## CG31548 (Ketoreductase domain-containing protein), Drosophila melanogaster

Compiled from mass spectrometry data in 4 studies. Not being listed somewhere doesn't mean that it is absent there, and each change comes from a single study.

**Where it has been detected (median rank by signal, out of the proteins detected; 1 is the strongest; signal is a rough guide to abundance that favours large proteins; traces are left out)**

* midgut	no. 320 of 1400 (1 study)
* trachea	no. 270 of 700 (1 study)
* whole body	no. 1300 of 3100 (1 study)
* S2R+ cells	no. 1500 of 4200 (1 study)
* female reproductive tract	no. 1000 of 1700 (1 study)

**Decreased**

* Fl(2)d knockdown vs lacZ control knockdown, in Drosophila S2R+ cells: 1.7x (n=4)